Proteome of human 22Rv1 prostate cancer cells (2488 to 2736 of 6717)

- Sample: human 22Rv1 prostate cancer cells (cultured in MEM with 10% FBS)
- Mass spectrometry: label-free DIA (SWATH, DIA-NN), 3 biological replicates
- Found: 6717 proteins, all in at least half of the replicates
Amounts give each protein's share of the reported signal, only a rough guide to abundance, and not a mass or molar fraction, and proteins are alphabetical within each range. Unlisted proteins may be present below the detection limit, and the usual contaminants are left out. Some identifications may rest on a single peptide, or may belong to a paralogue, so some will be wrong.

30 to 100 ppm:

| symbol | protein id | description |
| --- | --- | --- |
| AAK1 | Q2M2I8 | AP2-associated protein kinase 1 |
| AARSD1 | Q9BTE6 | Alanyl-tRNA editing protein Aarsd1 |
| ACOT8 | O14734 | Acyl-coenzyme A thioesterase 8 |
| AK6 | Q9Y3D8 | Adenylate kinase isoenzyme 6 |
| AKT1 | P31749 | RAC-alpha serine/threonine-protein kinase |
| ALDH1A3 | P47895 | Retinaldehyde dehydrogenase 3 |
| ALDH1B1 | P30837 | Aldehyde dehydrogenase X, mitochondrial |
| AMDHD2 | Q9Y303 | N-acetylglucosamine-6-phosphate deacetylase |
| ANXA3 | P12429 | Annexin A3 |
| ARAF | P10398 | Serine/threonine-protein kinase A-Raf |
| ARFGAP2 | Q8N6H7 | ADP-ribosylation factor GTPase-activating protein 2 |
| ARFGAP3 | Q9NP61 | ADP-ribosylation factor GTPase-activating protein 3 |
| ARFGEF3 | Q5TH69 | Brefeldin A-inhibited guanine nucleotide-exchange protein 3 |
| ARFIP2 | P53365 | Arfaptin-2 |
| ARGLU1 | Q9NWB6 | Arginine and glutamate-rich protein 1 |
| ARMC1 | Q9NVT9 | Armadillo repeat-containing protein 1 |
| ARPIN | Q7Z6K5 | Arpin |
| ASF1A | Q9Y294 | Histone chaperone ASF1A |
| ASRGL1 | Q7L266 | Isoaspartyl peptidase/L-asparaginase |
| AVL9 | Q8NBF6 | Late secretory pathway protein AVL9 homolog |
| BAG1 | Q99933 | BAG family molecular chaperone regulator 1 |
| BCKDK | O14874 | Branched-chain alpha-ketoacid dehydrogenase kinase |
| BCL7C | Q8WUZ0 | B-cell CLL/lymphoma 7 protein family member C |
| BTAF1 | O14981 | TATA-binding protein-associated factor 172 |
| CD2BP2 | O95400 | CD2 antigen cytoplasmic tail-binding protein 2 |
| CDH2 | P19022 | Cadherin-2 |
| CEBPZ | Q03701 | CCAAT/enhancer-binding protein zeta |
| CEP97 | Q8IW35 | Centrosomal protein of 97 kDa |
| CHMP4A | Q9BY43 | Charged multivesicular body protein 4a |
| CIAO1 | O76071 | Probable cytosolic iron-sulfur protein assembly protein CIAO1 |
| CLN6 | Q9NWW5 | Ceroid-lipofuscinosis neuronal protein 6 |
| CNOT2 | Q9NZN8 | CCR4-NOT transcription complex subunit 2 |
| CNOT7 | Q9UIV1 | CCR4-NOT transcription complex subunit 7 |
| COPS3 | Q9UNS2 | COP9 signalosome complex subunit 3 |
| COPS7B | Q9H9Q2 | COP9 signalosome complex subunit 7b |
| CRNKL1 | Q9BZJ0 | Crooked neck-like protein 1 |
| CSNK1D | P48730 | Casein kinase I isoform delta |
| CTR9 | Q6PD62 | RNA polymerase-associated protein CTR9 homolog |
| CTSB | P07858 | Cathepsin B |
| CUL4A | Q13619 | Cullin-4A |
| CUTC | Q9NTM9 | Copper homeostasis protein cutC homolog |
| DCAKD | Q8WVC6 | Dephospho-CoA kinase domain-containing protein |
| DCTN4 | Q9UJW0 | Dynactin subunit 4 |
| DDX28 | Q9NUL7 | Probable ATP-dependent RNA helicase DDX28 |
| DDX50 | Q9BQ39 | ATP-dependent RNA helicase DDX50 |
| DIP2B | Q9P265 | Disco-interacting protein 2 homolog B |
| DNAJC11 | Q9NVH1 | DnaJ homolog subfamily C member 11 |
| DNAJC13 | O75165 | DnaJ homolog subfamily C member 13 |
| DOCK7 | Q96N67 | Dedicator of cytokinesis protein 7 |
| DPP9 | Q86TI2 | Dipeptidyl peptidase 9 |
| DPYSL3 | Q14195 | Dihydropyrimidinase-related protein 3 |
| DTD1 | Q8TEA8 | D-aminoacyl-tRNA deacylase 1 |
| DUSP3 | P51452 | Dual specificity protein phosphatase 3 |
| DYNC1I2 | Q13409 | Cytoplasmic dynein 1 intermediate chain 2 |
| EPS15L1 | Q9UBC2 | Epidermal growth factor receptor substrate 15-like 1 |
| FAM114A2 | Q9NRY5 | Protein FAM114A2 |
| FAM133B | Q5BKY9 | Protein FAM133B |
| FANCI | Q9NVI1 | Fanconi anemia group I protein |
| FDX1 | P10109 | Adrenodoxin, mitochondrial |
| FMR1 | Q06787 | Fragile X messenger ribonucleoprotein 1 |
| FN3K | Q9H479 | Fructosamine-3-kinase |
| FYTTD1 | Q96QD9 | UAP56-interacting factor |
| GALNT2 | Q10471 | Polypeptide N-acetylgalactosaminyltransferase 2 |
| GAPVD1 | Q14C86 | GTPase-activating protein and VPS9 domain-containing protein 1 |
| GBP1 | P32455 | Guanylate-binding protein 1 |
| GFM2 | Q969S9 | Ribosome-releasing factor 2, mitochondrial |
| GLDC | P23378 | Glycine dehydrogenase (decarboxylating), mitochondrial |
| GLRX5 | Q86SX6 | Glutaredoxin-related protein 5, mitochondrial |
| GNPAT | O15228 | Dihydroxyacetone phosphate acyltransferase |
| GOLGA2 | Q08379 | Golgin subfamily A member 2 |
| GORASP2 | Q9H8Y8 | Golgi reassembly-stacking protein 2 |
| GPT2 | Q8TD30 | Alanine aminotransferase 2 |
| GTF2A1 | P52655 | Transcription initiation factor IIA subunit 1 |
| HDHD3 | Q9BSH5 | Haloacid dehalogenase-like hydrolase domain-containing protein 3 |
| HERC4 | Q5GLZ8 | Probable E3 ubiquitin-protein ligase HERC4 |
| HGS | O14964 | Hepatocyte growth factor-regulated tyrosine kinase substrate |
| HOOK1 | Q9UJC3 | Protein Hook homolog 1 |
| HSPA14 | Q0VDF9 | Heat shock 70 kDa protein 14 |
| HTATSF1 | O43719 | 17S U2 SnRNP complex component HTATSF1 |
| ILKAP | Q9H0C8 | Integrin-linked kinase-associated serine/threonine phosphatase 2C |
| ITGB1 | P05556 | Integrin beta-1 |
| KDSR | Q06136 | 3-ketodihydrosphingosine reductase |
| KNTC1 | P50748 | Kinetochore-associated protein 1 |
| KYAT3 | Q6YP21 | Kynurenine--oxoglutarate transaminase 3 |
| LAMTOR5 | O43504 | Ragulator complex protein LAMTOR5 |
| LARP4 | Q71RC2 | La-related protein 4 |
| LEMD2 | Q8NC56 | LEM domain-containing protein 2 |
| LMF2 | Q9BU23 | Lipase maturation factor 2 |
| LSM12 | Q3MHD2 | Protein LSM12 |
| LSM14A | Q8ND56 | Protein LSM14 homolog A |
| LXN | Q9BS40 | Latexin |
| MAGEA1 | P43355 | Melanoma-associated antigen 1 |
| MAP1S | Q66K74 | Microtubule-associated protein 1S |
| MAP2K3 | P46734 | Dual specificity mitogen-activated protein kinase kinase 3 |
| MAP2K4 | P45985 | Dual specificity mitogen-activated protein kinase kinase 4 |
| MBNL1 | Q9NR56 | Muscleblind-like protein 1 |
| MCEE | Q96PE7 | Methylmalonyl-CoA epimerase, mitochondrial |
| MCU | Q8NE86 | Calcium uniporter protein, mitochondrial |
| MDP1 | Q86V88 | Magnesium-dependent phosphatase 1 |
| METTL13 | Q8N6R0 | eEF1A lysine and N-terminal methyltransferase |
| MIPEP | Q99797 | Mitochondrial intermediate peptidase |
| MPG | P29372 | DNA-3-methyladenine glycosylase |
| MRPL30 | Q8TCC3 | Large ribosomal subunit protein uL30m |
| MRPL33 | O75394 | Large ribosomal subunit protein bL33m |
| MRPL35 | Q9NZE8 | Large ribosomal subunit protein bL35m |
| MRPS11 | P82912 | Small ribosomal subunit protein uS11m |
| MRPS30 | Q9NP92 | Large ribosomal subunit protein mL65 |
| MT-ND2 | P03891 | NADH-ubiquinone oxidoreductase chain 2 |
| MTCH1 | Q9NZJ7 | Mitochondrial carrier homolog 1 |
| MTPN | P58546 | Myotrophin |
| MTX2 | O75431 | Metaxin-2 |
| MVK | Q03426 | Mevalonate kinase |
| MYADM | Q96S97 | Myeloid-associated differentiation marker |
| NABP2 | Q9BQ15 | SOSS complex subunit B1 |
| NAXD | Q8IW45 | ATP-dependent (S)-NAD(P)H-hydrate dehydratase |
| NCAPG2 | Q86XI2 | Condensin-2 complex subunit G2 |
| NDC1 | Q9BTX1 | Nucleoporin NDC1 |
| NDUFAF1 | Q9Y375 | Complex I intermediate-associated protein 30, mitochondrial |
| NELFCD | Q8IXH7 | Negative elongation factor C/D |
| NFIX | Q14938 | Nuclear factor 1 X-type |
| NHERF1 | O14745 | Na(+)/H(+) exchange regulatory cofactor NHE-RF1 |
| NOB1 | Q9ULX3 | RNA-binding protein NOB1 |
| NOL9 | Q5SY16 | Polynucleotide 5'-hydroxyl-kinase NOL9 |
| NPM3 | O75607 | Nucleoplasmin-3 |
| NUDT1 | P36639 | Oxidized purine nucleoside triphosphate hydrolase |
| NUDT19 | A8MXV4 | Acyl-coenzyme A diphosphatase NUDT19 |
| NUDT2 | P50583 | Bis(5'-nucleosyl)-tetraphosphatase [asymmetrical] |
| NUDT3 | O95989 | Diphosphoinositol polyphosphate phosphohydrolase 1 |
| NUDT9 | Q9BW91 | ADP-ribose pyrophosphatase, mitochondrial |
| NUP98 | P52948 | Nuclear pore complex protein Nup98-Nup96 |
| PALS2 | Q9NZW5 | Protein PALS2 |
| PARD6B | Q9BYG5 | Partitioning defective 6 homolog beta |
| PCCB | P05166 | Propionyl-CoA carboxylase beta chain, mitochondrial |
| PDE6D | O43924 | Retinal rod rhodopsin-sensitive cGMP 3',5'-cyclic phosphodiesterase subunit delta |
| PDF | Q9HBH1 | Peptide deformylase, mitochondrial |
| PDLIM5 | Q96HC4 | PDZ and LIM domain protein 5 |
| PELO | Q9BRX2 | Protein pelota homolog |
| PEX14 | O75381 | Peroxisomal membrane protein PEX14 |
| PFDN6 | O15212 | Prefoldin subunit 6 |
| PKP2 | Q99959 | Plakophilin-2 |
| PLIN3 | O60664 | Perilipin-3 |
| PNO1 | Q9NRX1 | RNA-binding protein PNO1 |
| POLR1E | Q9GZS1 | DNA-directed RNA polymerase I subunit RPA49 |
| PPL | O60437 | Periplakin |
| PPM1B | O75688 | Protein phosphatase 1B |
| PPP1CC | P36873 | Serine/threonine-protein phosphatase PP1-gamma catalytic subunit |
| PPP1R10 | Q96QC0 | Serine/threonine-protein phosphatase 1 regulatory subunit 10 |
| PPP1R12A | O14974 | Protein phosphatase 1 regulatory subunit 12A |
| PPP2R5E | Q16537 | Serine/threonine-protein phosphatase 2A 56 kDa regulatory subunit epsilon isoform |
| PPP4R3A | Q6IN85 | Serine/threonine-protein phosphatase 4 regulatory subunit 3A |
| PRPF38A | Q8NAV1 | Pre-mRNA-splicing factor 38A |
| PRRC2A | P48634 | Protein PRRC2A |
| PRRC2C | Q9Y520 | Protein PRRC2C |
| PTDSS1 | P48651 | Phosphatidylserine synthase 1 |
| PTK2 | Q05397 | Focal adhesion kinase 1 |
| PTRHD1 | Q6GMV3 | Putative peptidyl-tRNA hydrolase PTRHD1 |
| RAB29 | O14966 | Ras-related protein Rab-7L1 |
| RAB3A | P20336 | Ras-related protein Rab-3A |
| RAB9A | P51151 | Ras-related protein Rab-9A |
| RAD21 | O60216 | Double-strand-break repair protein rad21 homolog |
| RB1 | P06400 | Retinoblastoma-associated protein |
| RBKS | Q9H477 | Ribokinase |
| RBM15B | Q8NDT2 | Putative RNA-binding protein 15B |
| RBM47 | A0AV96 | RNA-binding protein 47 |
| RBX1 | P62877 | E3 ubiquitin-protein ligase RBX1 |
| RCOR1 | Q9UKL0 | REST corepressor 1 |
| RDH14 | Q9HBH5 | Retinol dehydrogenase 14 |
| RELA | Q04206 | Transcription factor p65 |
| RELCH | Q9P260 | RAB11-binding protein RELCH |
| RIDA | P52758 | 2-iminobutanoate/2-iminopropanoate deaminase |
| RING1 | Q06587 | E3 ubiquitin-protein ligase RING1 |
| RIOX2 | Q8IUF8 | Ribosomal oxygenase 2 |
| RNF40 | O75150 | E3 ubiquitin-protein ligase BRE1B |
| RP2 | O75695 | Protein XRP2 |
| RPL26L1 | Q9UNX3 | Ribosomal protein uL24-like |
| RPS6KA5 | O75582 | Ribosomal protein S6 kinase alpha-5 |
| RRP15 | Q9Y3B9 | RRP15-like protein |
| RTL8A | Q9BWD3 | Retrotransposon Gag-like protein 8A |
| RUFY1 | Q96T51 | RUN and FYVE domain-containing protein 1 |
| SARM1 | Q6SZW1 | NAD(+) hydrolase SARM1 |
| SARS2 | Q9NP81 | Serine--tRNA ligase, mitochondrial |
| SART1 | O43290 | U4/U6.U5 tri-snRNP-associated protein 1 |
| SCAF4 | O95104 | SR-related and CTD-associated factor 4 |
| SCAMP2 | O15127 | Secretory carrier-associated membrane protein 2 |
| SDF4 | Q9BRK5 | 45 kDa calcium-binding protein |
| SEC24B | O95487 | Protein transport protein Sec24B |
| SELENOI | Q9C0D9 | Ethanolaminephosphotransferase 1 |
| SFXN5 | Q8TD22 | Sideroflexin-5 |
| SGPL1 | O95470 | Sphingosine-1-phosphate lyase 1 |
| SH3GL1 | Q99961 | Endophilin-A2 |
| SIN3A | Q96ST3 | Paired amphipathic helix protein Sin3a |
| SLC25A33 | Q9BSK2 | Solute carrier family 25 member 33 |
| SLC27A2 | O14975 | Long-chain fatty acid transport protein 2 |
| SLC38A2 | Q96QD8 | Sodium-coupled neutral amino acid symporter 2 |
| SLC67A1 | Q96BI1 | Solute carrier family 67 member A1 |
| SMAD4 | Q13485 | Mothers against decapentaplegic homolog 4 |
| SMARCA4 | P51532 | SWI/SNF-related matrix-associated actin-dependent regulator of chromatin subfamily A member 4 |
| SMARCD2 | Q92925 | SWI/SNF-related matrix-associated actin-dependent regulator of chromatin subfamily D member 2 |
| SMIM20 | Q8N5G0 | Small integral membrane protein 20 |
| SMYD3 | Q9H7B4 | Histone-lysine N-methyltransferase SMYD3 |
| SNAP23 | O00161 | Synaptosomal-associated protein 23 |
| SOAT1 | P35610 | Sterol O-acyltransferase 1 |
| SRPK1 | Q96SB4 | SRSF protein kinase 1 |
| SRRM1 | Q8IYB3 | Serine/arginine repetitive matrix protein 1 |
| SRSF10 | O75494 | Serine/arginine-rich splicing factor 10 |
| STARD3NL | O95772 | STARD3 N-terminal-like protein |
| STX4 | Q12846 | Syntaxin-4 |
| SUDS3 | Q9H7L9 | Sin3 histone deacetylase corepressor complex component SDS3 |
| SUPT4H1 | P63272 | Transcription elongation factor SPT4 |
| SYNJ2BP | P57105 | Synaptojanin-2-binding protein |
| TATDN1 | Q6P1N9 | Deoxyribonuclease TATDN1 |
| TDG | Q13569 | G/T mismatch-specific thymine DNA glycosylase |
| TELO2 | Q9Y4R8 | Telomere length regulation protein TEL2 homolog |
| THOC7 | Q6I9Y2 | THO complex subunit 7 |
| THTPA | Q9BU02 | Thiamine-triphosphatase |
| TIGAR | Q9NQ88 | Fructose-2,6-bisphosphatase TIGAR |
| TIMM21 | Q9BVV7 | Mitochondrial import inner membrane translocase subunit Tim21 |
| TIMM29 | Q9BSF4 | Mitochondrial import inner membrane translocase subunit Tim29 |
| TIMMDC1 | Q9NPL8 | Complex I assembly factor TIMMDC1, mitochondrial |
| TMBIM6 | P55061 | Bax inhibitor 1 |
| TMEM167A | Q8TBQ9 | Protein kish-A |
| TMEM258 | P61165 | Dolichyl-diphosphooligosaccharide--protein glycosyltransferase subunit TMEM258 |
| TMEM65 | Q6PI78 | Transmembrane protein 65 |
| TMOD3 | Q9NYL9 | Tropomodulin-3 |
| TOE1 | Q96GM8 | Target of EGR1 protein 1 |
| TPM1 | P09493 | Tropomyosin alpha-1 chain |
| TRIOBP | Q9H2D6 | TRIO and F-actin-binding protein |
| TRIQK | Q629K1 | Triple QxxK/R motif-containing protein |
| TRMT61B | Q9BVS5 | tRNA (adenine(58)-N(1))-methyltransferase, mitochondrial |
| TSNAX | Q99598 | Translin-associated protein X |
| TUBGCP3 | Q96CW5 | Gamma-tubulin complex component 3 |
| TUSC3 | Q13454 | Dolichyl-diphosphooligosaccharide--protein glycosyltransferase subunit TUSC3 |
| UBE2D1 | P51668 | Ubiquitin-conjugating enzyme E2 D1 |
| UBE2R2 | Q712K3 | Ubiquitin-conjugating enzyme E2 R2 |
| UBR5 | O95071 | E3 ubiquitin-protein ligase UBR5 |
| UQCR11 | O14957 | Cytochrome b-c1 complex subunit 10 |
| VAMP3 | Q15836 | Vesicle-associated membrane protein 3 |
| VPS45 | Q9NRW7 | Vacuolar protein sorting-associated protein 45 |
| VPS52 | Q8N1B4 | Vacuolar protein sorting-associated protein 52 homolog |
| WASF2 | Q9Y6W5 | Actin-binding protein WASF2 |
| WASHC5 | Q12768 | WASH complex subunit 5 |
| WDHD1 | O75717 | WD repeat and HMG-box DNA-binding protein 1 |
| WDR5 | P61964 | WD repeat-containing protein 5 |
| YIPF3 | Q9GZM5 | Protein YIPF3 |
| YIPF4 | Q9BSR8 | Protein YIPF4 |
| ZC3H7A | Q8IWR0 | Zinc finger CCCH domain-containing protein 7A |
| ZC3HAV1 | Q7Z2W4 | Zinc finger CCCH-type antiviral protein 1 |
| ZFR | Q96KR1 | Zinc finger RNA-binding protein |
| ZNF326 | Q5BKZ1 | DBIRD complex subunit ZNF326 |